**Saccharomyces cerevisiae 3-isopropylmalate dehydrogenase (LEU2)**

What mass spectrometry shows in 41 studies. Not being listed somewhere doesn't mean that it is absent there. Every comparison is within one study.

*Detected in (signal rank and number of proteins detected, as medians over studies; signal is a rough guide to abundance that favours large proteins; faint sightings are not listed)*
- cultured cells; rank 270 of 2900 (34 studies, middle half 170 to 590)
- yeast bread (Triticum aestivum with Saccharomyces cerevisiae); rank 460 of 1400 (1 study)
- meiotic cells; rank 1400 of 2600 (1 study)

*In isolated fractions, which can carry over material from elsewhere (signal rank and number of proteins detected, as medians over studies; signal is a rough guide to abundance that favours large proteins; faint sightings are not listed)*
- cultured cells, ribosomes; rank 76 of 1900 (1 study)
- cultured cells, mitochondria; rank 390 of 3300 (2 studies, 78 to 700)

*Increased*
- 24 h vs start of fermentation — Saccharomyces cerevisiae yeast cells in beer fermentation — 1.9-fold (n=2)
- tunicamycin (4 h) vs untreated — wild-type Saccharomyces cerevisiae cells grown in SCD medium — 2.5-fold (n=4)
- rpn4 deletion vs wild type, both untreated — wild-type Saccharomyces cerevisiae cells grown in SCD medium — 2.4-fold (n=4)

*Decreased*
- nitrogen limitation (C/N 30) vs carbon limitation — Saccharomyces cerevisiae chemostat cultures at dilution rate 0.2 per hour — 1.6-fold (n=2)
- nitrogen limitation (C/N 50) vs carbon limitation — Saccharomyces cerevisiae chemostat cultures at dilution rate 0.2 per hour — 1.8-fold (n=2)
- nitrogen limitation (C/N 115) vs carbon limitation — Saccharomyces cerevisiae chemostat cultures at dilution rate 0.2 per hour — 2.6-fold (n=2)
- 12 °C vs 30 °C — Saccharomyces cerevisiae bioethanol strain Ethanol Red grown in anaerobic glucose-limited chemostats — 2-fold (n=3)
- ethanol vs glucose as carbon source, wild type — Saccharomyces cerevisiae cells — 1.6-fold (n=4)
- 37 °C vs 23 °C in wild type — mitochondria isolated from Saccharomyces cerevisiae YPH499 cells — 2.6-fold (n=4)

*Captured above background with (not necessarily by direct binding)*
- wild-type uS5-FTP pull-down vs FTP alone — FTP affinity purifications from Saccharomyces cerevisiae cells — 3.3-fold (n=4)